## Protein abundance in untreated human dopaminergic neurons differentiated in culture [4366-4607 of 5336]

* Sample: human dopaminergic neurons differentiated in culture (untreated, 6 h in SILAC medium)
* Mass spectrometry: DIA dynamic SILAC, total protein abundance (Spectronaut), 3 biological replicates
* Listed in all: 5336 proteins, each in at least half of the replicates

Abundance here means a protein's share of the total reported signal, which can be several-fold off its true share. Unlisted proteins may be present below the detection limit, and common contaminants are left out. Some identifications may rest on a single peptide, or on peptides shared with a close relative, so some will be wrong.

4366. CLASRP CLK4-associating serine/arginine rich protein | 7.8 ppm
4367. RAP2A Ras-related protein Rap-2a | 7.8 ppm
4368. HERC4 Probable E3 ubiquitin-protein ligase HERC4 | 7.8 ppm
4369. HEBP1 Heme-binding protein 1 | 7.8 ppm
4370. SCO2 Protein SCO2 homolog, mitochondrial | 7.8 ppm
4371. ISCU Iron-sulfur cluster assembly enzyme ISCU | 7.8 ppm, seen in 2 of 3
4372. APBA2 Amyloid-beta A4 precursor protein-binding family A member 2 | 7.8 ppm
4373. CD44 CD44 antigen | 7.8 ppm
4374. IMPACT Protein IMPACT | 7.8 ppm
4375. CWC22 Pre-mRNA-splicing factor CWC22 homolog | 7.8 ppm
4376. CPNE2 Copine-2 | 7.8 ppm
4377. SH2B2 SH2B adapter protein 2 | 7.8 ppm
4378. TAMM41 Phosphatidate cytidylyltransferase, mitochondrial | 7.8 ppm, seen in 2 of 3
4379. KYAT1 Kynurenine--oxoglutarate transaminase 1 | 7.8 ppm
4380. BCAS3 BCAS3 microtubule associated cell migration factor | 7.8 ppm
4381. VPS41 Vacuolar protein sorting-associated protein 41 homolog | 7.8 ppm
4382. ZNF768 Zinc finger protein 768 | 7.7 ppm, seen in 2 of 3
4383. PIGG GPI ethanolamine phosphate transferase 2, catalytic subunit | 7.7 ppm, seen in 2 of 3
4384. OSBPL6 Oxysterol-binding protein-related protein 6 | 7.7 ppm
4385. UBAP2 Ubiquitin-associated protein 2 | 7.7 ppm
4386. CCN2 CCN family member 2 | 7.7 ppm, seen in 2 of 3
4387. KCTD15 BTB/POZ domain-containing protein KCTD15 | 7.7 ppm
4388. SLC25A17 Peroxisomal membrane protein PMP34 | 7.7 ppm, seen in 2 of 3
4389. POGK Pogo transposable element with KRAB domain | 7.7 ppm
4390. UPF3B Regulator of nonsense transcripts 3B | 7.7 ppm, seen in 2 of 3
4391. TTC33 Tetratricopeptide repeat protein 33 | 7.7 ppm
4392. MMP15 Matrix metalloproteinase-15 | 7.7 ppm
4393. SMG1 Serine/threonine-protein kinase SMG1 | 7.7 ppm
4394. GFPT1 Glutamine--fructose-6-phosphate aminotransferase [isomerizing] 1 | 7.7 ppm
4395. DCTD Deoxycytidylate deaminase | 7.7 ppm
4396. NRBP2 Nuclear receptor-binding protein 2 | 7.6 ppm
4397. TRAF2 TNF receptor-associated factor 2 | 7.6 ppm
4398. KAT7 Lysine acetyltransferase 7 | 7.6 ppm
4399. NOL11 Nucleolar protein 11 | 7.6 ppm
4400. ATG5 Autophagy protein 5 | 7.6 ppm
4401. PLXDC2 Plexin domain-containing protein 2 | 7.6 ppm
4402. HEATR3 HEAT repeat-containing protein 3 | 7.6 ppm
4403. TMX2 Thioredoxin-related transmembrane protein 2 | 7.6 ppm
4404. MAU2 MAU2 chromatid cohesion factor homolog | 7.6 ppm
4405. PNKP Bifunctional polynucleotide phosphatase/kinase | 7.6 ppm
4406. ANAPC4 Anaphase-promoting complex subunit 4 | 7.6 ppm
4407. COG6 Conserved oligomeric Golgi complex subunit 6 | 7.6 ppm
4408. GPC6 Glypican-6 | 7.6 ppm
4409. CHLSN Protein cholesin | 7.6 ppm
4410. ANKRD50 Ankyrin repeat domain-containing protein 50 | 7.6 ppm, seen in 2 of 3
4411. MARK2 Serine/threonine-protein kinase MARK2 | 7.6 ppm
4412. CACNB3 Voltage-dependent L-type calcium channel subunit beta-3 | 7.6 ppm
4413. DMWD Dystrophia myotonica WD repeat-containing protein | 7.6 ppm
4414. TOMM34 Mitochondrial import receptor subunit TOM34 | 7.6 ppm
4415. PCMTD1 Protein-L-isoaspartate O-methyltransferase domain-containing protein 1 | 7.5 ppm
4416. ZFHX3 Zinc finger homeobox protein 3 | 7.5 ppm
4417. PSMG3 Proteasome assembly chaperone 3 | 7.5 ppm
4418. CMC2 COX assembly mitochondrial protein 2 homolog | 7.5 ppm, seen in 2 of 3
4419. ZDHHC17 Palmitoyltransferase ZDHHC17 | 7.5 ppm
4420. DVL2 Segment polarity protein dishevelled homolog DVL-2 | 7.5 ppm
4421. EMC3 ER membrane protein complex subunit 3 | 7.5 ppm
4422. TOR2A Torsin-2A | 7.5 ppm
4423. CHMP2B Charged multivesicular body protein 2b | 7.5 ppm
4424. MAP3K7 Mitogen-activated protein kinase kinase kinase 7 | 7.5 ppm
4425. CIZ1 Cip1-interacting zinc finger protein | 7.5 ppm
4426. CCNT2 Cyclin-T2 | 7.5 ppm
4427. SH3PXD2A SH3 and PX domain-containing protein 2A | 7.5 ppm
4428. ENPP4 Bis(5'-adenosyl)-triphosphatase ENPP4 | 7.5 ppm
4429. KLF12 Krueppel-like factor 12 | 7.5 ppm
4430. CHKB Choline/ethanolamine kinase | 7.5 ppm
4431. PRRC2B Protein PRRC2B | 7.5 ppm
4432. POLR3C DNA-directed RNA polymerase III subunit RPC3 | 7.4 ppm
4433. DCUN1D3 DCN1-like protein 3 | 7.4 ppm
4434. MCM2 DNA replication licensing factor MCM2 | 7.4 ppm
4435. CCNYL1 Cyclin-Y-like protein 1 | 7.4 ppm
4436. DHX38 Pre-mRNA-splicing factor ATP-dependent RNA helicase PRP16 | 7.4 ppm
4437. PLOD3 Multifunctional procollagen lysine hydroxylase and glycosyltransferase LH3 | 7.4 ppm
4438. DDHD1 Phospholipase DDHD1 | 7.4 ppm, seen in 2 of 3
4439. GUCY1B1 Guanylate cyclase soluble subunit beta-1 | 7.4 ppm
4440. RFC2 Replication factor C subunit 2 | 7.4 ppm
4441. TUBGCP3 Gamma-tubulin complex component 3 | 7.4 ppm
4442. CDK16 Cyclin-dependent kinase 16 | 7.4 ppm
4443. PATL1 Protein PAT1 homolog 1 | 7.4 ppm, seen in 2 of 3
4444. PIGO GPI ethanolamine phosphate transferase 3, catalytic subunit | 7.3 ppm
4445. PLOD1 Procollagen-lysine,2-oxoglutarate 5-dioxygenase 1 | 7.3 ppm
4446. NAA20 N-alpha-acetyltransferase 20 | 7.3 ppm
4447. TAF9B Transcription initiation factor TFIID subunit 9B | 7.3 ppm
4448. TAPT1 Transmembrane anterior posterior transformation protein 1 homolog | 7.3 ppm
4449. BPTF Nucleosome-remodeling factor subunit BPTF | 7.3 ppm
4450. MTMR3 Phosphatidylinositol-3,5-bisphosphate 3-phosphatase MTMR3 | 7.3 ppm, seen in 2 of 3
4451. HYI Putative hydroxypyruvate isomerase | 7.3 ppm
4452. MAOA Amine oxidase [flavin-containing] A | 7.3 ppm, seen in 2 of 3
4453. SULF2 Extracellular sulfatase Sulf-2 | 7.3 ppm, seen in 2 of 3
4454. LAMB1 Laminin subunit beta-1 | 7.3 ppm, seen in 2 of 3
4455. ZBTB8OS Protein archease | 7.3 ppm
4456. TBC1D7 TBC1 domain family member 7 | 7.3 ppm
4457. VPS50 Syndetin | 7.3 ppm
4458. TDRKH Tudor and KH domain-containing protein | 7.3 ppm
4459. CEP170B Centrosomal protein of 170 kDa protein B | 7.3 ppm
4460. GAD1 Glutamate decarboxylase 1 | 7.3 ppm
4461. THAP11 THAP domain-containing protein 11 | 7.3 ppm
4462. ZNF521 Zinc finger protein 521 | 7.2 ppm, seen in 2 of 3
4463. NUFIP2 FMR1-interacting protein NUFIP2 | 7.2 ppm
4464. ECPAS Proteasome adapter and scaffold protein ECM29 | 7.2 ppm
4465. EXOSC10 Exosome complex component 10 | 7.2 ppm
4466. PAG1 Phosphoprotein associated with glycosphingolipid-enriched microdomains 1 | 7.2 ppm, seen in 2 of 3
4467. MCM3AP Germinal-center associated nuclear protein | 7.2 ppm
4468. SVOP Synaptic vesicle 2-related protein | 7.2 ppm
4469. CCDC85C Coiled-coil domain-containing protein 85C | 7.2 ppm
4470. HDAC8 Histone deacetylase 8 | 7.2 ppm
4471. ALG1 Chitobiosyldiphosphodolichol beta-mannosyltransferase | 7.2 ppm
4472. RCOR1 REST corepressor 1 | 7.2 ppm
4473. TIMM10B Mitochondrial import inner membrane translocase subunit Tim10 B | 7.2 ppm
4474. FBXW9 F-box/WD repeat-containing protein 9 | 7.2 ppm
4475. DECR2 Peroxisomal 2,4-dienoyl-CoA reductase [(3E)-enoyl-CoA-producing] | 7.2 ppm, seen in 2 of 3
4476. KIAA0319L Dyslexia-associated protein KIAA0319-like protein | 7.2 ppm
4477. ANO10 Anoctamin-10 | 7.2 ppm
4478. BBOX1 Gamma-butyrobetaine dioxygenase | 7.1 ppm
4479. PLEKHA8 Pleckstrin homology domain-containing family A member 8 | 7.1 ppm
4480. MED1 Mediator of RNA polymerase II transcription subunit 1 | 7.1 ppm
4481. YIF1A Protein YIF1A | 7.1 ppm
4482. RPP25L Ribonuclease P protein subunit p25-like protein | 7.1 ppm
4483. TCEAL3 Transcription elongation factor A protein-like 3 | 7.1 ppm
4484. POFUT2 GDP-fucose protein O-fucosyltransferase 2 | 7.1 ppm
4485. DHX29 ATP-dependent RNA helicase DHX29 | 7.1 ppm
4486. INPP5K Inositol polyphosphate 5-phosphatase K | 7.1 ppm
4487. ABHD11 sn-1-specific diacylglycerol lipase ABHD11 | 7.1 ppm
4488. CUL4A Cullin-4A | 7.1 ppm
4489. Mgu Uroporphyrinogen-III synthase | 7.1 ppm
4490. SORCS3 VPS10 domain-containing receptor SorCS3 | 7 ppm, seen in 2 of 3
4491. PDIA5 Protein disulfide-isomerase A5 | 7 ppm
4492. SNTB2 Beta-2-syntrophin | 7 ppm
4493. MPRIP Myosin phosphatase Rho interacting protein | 7 ppm
4494. CAPG Macrophage-capping protein | 7 ppm
4495. WLS Protein wntless homolog | 7 ppm
4496. STEEP1 STING ER exit protein | 7 ppm
4497. INTS8 Integrator complex subunit 8 | 7 ppm, seen in 2 of 3
4498. ACOX3 Peroxisomal acyl-coenzyme A oxidase 3 | 7 ppm
4499. SAR1B Small COPII coat GTPase SAR1B | 7 ppm
4500. CCDC25 Coiled-coil domain-containing protein 25 | 7 ppm
4501. NDEL1 Nuclear distribution protein nudE-like 1 | 7 ppm
4502. CCDC184 Coiled-coil domain-containing protein 184 | 7 ppm
4503. SVIL Supervillin | 7 ppm
4504. FERRY3 Ferry endosomal RAB5 effector complex subunit 3 | 7 ppm
4505. NUDT4 Diphosphoinositol polyphosphate phosphohydrolase 2 | 7 ppm
4506. ENDOD1 Endonuclease domain-containing 1 protein | 7 ppm
4507. MT-CYB Cytochrome b | 7 ppm, seen in 2 of 3
4508. CD109 CD109 antigen | 7 ppm
4509. DHRS13 Dehydrogenase/reductase SDR family member 13 | 7 ppm
4510. PXN Paxillin | 7 ppm
4511. PRKAB2 5'-AMP-activated protein kinase subunit beta-2 | 7 ppm
4512. TOR1A Torsin-1A | 6.9 ppm
4513. WASF2 Actin-binding protein WASF2 | 6.9 ppm
4514. TMEM200A Transmembrane protein 200A | 6.9 ppm
4515. TBL2 Transducin beta-like protein 2 | 6.9 ppm
4516. PUS1 Pseudouridylate synthase 1 homolog | 6.9 ppm
4517. PPP1R12C Protein phosphatase 1 regulatory subunit 12C | 6.9 ppm
4518. HACE1 E3 ubiquitin-protein ligase HACE1 | 6.9 ppm
4519. TUB Tubby-like protein | 6.9 ppm
4520. ADAM22 Disintegrin and metalloproteinase domain-containing protein 22 | 6.9 ppm
4521. EBF1 EBF transcription factor 1 | 6.9 ppm, seen in 2 of 3
4522. PHF21A PHD finger protein 21A | 6.9 ppm
4523. JAM2 Junctional adhesion molecule B | 6.9 ppm
4524. ICA1L Islet cell autoantigen 1-like protein | 6.9 ppm
4525. INTS10 Integrator complex subunit 10 | 6.9 ppm
4526. CRADD Death domain-containing protein CRADD | 6.9 ppm
4527. STX4 Syntaxin-4 | 6.9 ppm
4528. MTR Methionine synthase | 6.9 ppm
4529. ANAPC7 Anaphase-promoting complex subunit 7 | 6.9 ppm
4530. SRPK1 SRSF protein kinase 1 | 6.8 ppm
4531. NFS1 Cysteine desulfurase | 6.8 ppm
4532. TBL3 Transducin beta-like protein 3 | 6.8 ppm
4533. WDFY3 WD repeat and FYVE domain-containing protein 3 | 6.8 ppm
4534. BIRC2 Baculoviral IAP repeat-containing protein 2 | 6.8 ppm
4535. LMBRD2 G-protein coupled receptor-associated protein LMBRD2 | 6.8 ppm, seen in 2 of 3
4536. PTDSS2 Phosphatidylserine synthase 2 | 6.8 ppm
4537. SLC22A17 Solute carrier family 22 member 17 | 6.8 ppm
4538. NLE1 Notchless protein homolog 1 | 6.8 ppm
4539. PICK1 PRKCA-binding protein | 6.8 ppm
4540. RNF123 E3 ubiquitin-protein ligase RNF123 | 6.8 ppm, seen in 2 of 3
4541. PSME4 Proteasome activator complex subunit 4 | 6.8 ppm
4542. MDGA2 MAM domain-containing glycosylphosphatidylinositol anchor protein 2 | 6.8 ppm
4543. XKR4 XK-related protein 4 | 6.8 ppm
4544. MSTO1 Protein misato homolog 1 | 6.8 ppm
4545. NTMT1 N-terminal Xaa-Pro-Lys N-methyltransferase 1 | 6.8 ppm
4546. CNOT11 CCR4-NOT transcription complex subunit 11 | 6.8 ppm
4547. SQLE Squalene monooxygenase | 6.7 ppm
4548. CRB2 Protein crumbs homolog 2 | 6.7 ppm
4549. DLG1 Discs large MAGUK scaffold protein 1 | 6.7 ppm
4550. UTP4 U3 small nucleolar RNA-associated protein 4 homolog | 6.7 ppm
4551. NOL7 U3 small nucleolar RNA-associated protein NOL7 | 6.7 ppm
4552. OLFM2 Noelin-2 | 6.7 ppm
4553. CES2 Cocaine esterase | 6.7 ppm
4554. PTPN9 Tyrosine-protein phosphatase non-receptor type 9 | 6.7 ppm
4555. PALM2AKAP2 PALM2-AKAP2 fusion protein | 6.7 ppm
4556. AADAT Kynurenine/alpha-aminoadipate aminotransferase, mitochondrial | 6.7 ppm
4557. IGSF8 Immunoglobulin superfamily member 8 | 6.7 ppm
4558. GPRIN3 G protein-regulated inducer of neurite outgrowth 3 | 6.7 ppm
4559. SRCAP Helicase SRCAP | 6.6 ppm
4560. PREX1 Phosphatidylinositol 3,4,5-trisphosphate-dependent Rac exchanger 1 protein | 6.6 ppm
4561. PATZ1 POZ-, AT hook-, and zinc finger-containing protein 1 | 6.6 ppm
4562. RCOR2 REST corepressor 2 | 6.6 ppm
4563. ASS1 Argininosuccinate synthase | 6.6 ppm, seen in 2 of 3
4564. TBK1 Serine/threonine-protein kinase TBK1 | 6.6 ppm
4565. SBF2 Myotubularin-related protein 13 | 6.6 ppm
4566. TUSC2 Tumor suppressor candidate 2 | 6.6 ppm
4567. SIN3B Paired amphipathic helix protein Sin3b | 6.6 ppm
4568. GSTT1 Glutathione S-transferase theta-1 | 6.6 ppm
4569. RMC1 Regulator of MON1-CCZ1 complex | 6.6 ppm
4570. TBC1D5 TBC1 domain family member 5 | 6.6 ppm, seen in 2 of 3
4571. RGS12 Regulator of G-protein signaling 12 | 6.6 ppm
4572. LRRC8A Volume-regulated anion channel subunit LRRC8A | 6.6 ppm
4573. EPB41L4A Band 4.1-like protein 4A | 6.6 ppm
4574. BCAM Basal cell adhesion molecule | 6.6 ppm
4575. XIAP E3 ubiquitin-protein ligase XIAP | 6.6 ppm
4576. MEA1 Male-enhanced antigen 1 | 6.6 ppm
4577. MTCL2 Microtubule cross-linking factor 2 | 6.5 ppm
4578. DTD2 D-aminoacyl-tRNA deacylase 2 | 6.5 ppm
4579. AATF Protein AATF | 6.5 ppm
4580. DDR1 Epithelial discoidin domain-containing receptor 1 | 6.5 ppm, seen in 2 of 3
4581. MCM5 DNA replication licensing factor MCM5 | 6.5 ppm
4582. TSPAN6 Tetraspanin-6 | 6.5 ppm, seen in 2 of 3
4583. INTS1 Integrator complex subunit 1 | 6.5 ppm
4584. PHACTR3 Phosphatase and actin regulator 3 | 6.5 ppm, seen in 2 of 3
4585. EML2 Echinoderm microtubule-associated protein-like 2 | 6.5 ppm, seen in 2 of 3
4586. TP53BP2 Apoptosis-stimulating of p53 protein 2 | 6.5 ppm, seen in 2 of 3
4587. RUNX1T1 Protein CBFA2T1 | 6.5 ppm
4588. MTMR12 Myotubularin-related protein 12 | 6.5 ppm
4589. CRYAB Alpha-crystallin B chain | 6.4 ppm
4590. DUS2 tRNA-dihydrouridine(20) synthase [NAD(P)+]-like | 6.4 ppm
4591. SQSTM1 Sequestosome-1 | 6.4 ppm
4592. PRMT3 Protein arginine N-methyltransferase 3 | 6.4 ppm
4593. GADD45GIP1 Large ribosomal subunit protein mL64 | 6.4 ppm, seen in 2 of 3
4594. SAMD14 Sterile alpha motif domain-containing protein 14 | 6.4 ppm
4595. PDS5A Sister chromatid cohesion protein PDS5 homolog A | 6.4 ppm
4596. POGLUT3 Protein O-glucosyltransferase 3 | 6.4 ppm
4597. UBXN2B UBX domain-containing protein 2B | 6.4 ppm
4598. PGAP4 GPI-N-acetylgalactosamine transferase PGAP4 | 6.4 ppm, seen in 2 of 3
4599. TTC28 Tetratricopeptide repeat protein 28 | 6.4 ppm
4600. SLC12A9 Solute carrier family 12 member 9 | 6.4 ppm
4601. SETD3 Actin-histidine N-methyltransferase | 6.4 ppm
4602. CAND2 Cullin-associated NEDD8-dissociated protein 2 | 6.4 ppm
4603. ZW10 Centromere/kinetochore protein zw10 homolog | 6.4 ppm
4604. INTS11 Integrator complex subunit 11 | 6.4 ppm, seen in 2 of 3
4605. IFT140 Intraflagellar transport protein 140 homolog | 6.4 ppm
4606. PTRH2 Peptidyl-tRNA hydrolase 2, mitochondrial | 6.4 ppm
4607. HID1 Protein HID1 | 6.3 ppm